== Small molecules identified in cooked chicken egg white (Gallus gallus) ==

Egg white from a soft-boiled chicken egg was extracted and analysed by liquid chromatography with tandem mass spectrometry. Names were assigned by matching fragment spectra to reference libraries. Egg white carries riboflavin bound to a dedicated riboflavin-binding protein, which gives raw albumen its faint yellow tint.

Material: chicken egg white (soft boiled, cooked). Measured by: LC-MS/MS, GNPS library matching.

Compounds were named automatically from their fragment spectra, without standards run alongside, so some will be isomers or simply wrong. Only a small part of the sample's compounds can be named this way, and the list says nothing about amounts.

- Lumichrome
- Phenylalanine
- Riboflavin
- Tryptophan
- Tyrosine

Riboflavin is expected in egg white, and lumichrome is its light-induced breakdown product, so the two are consistent with each other.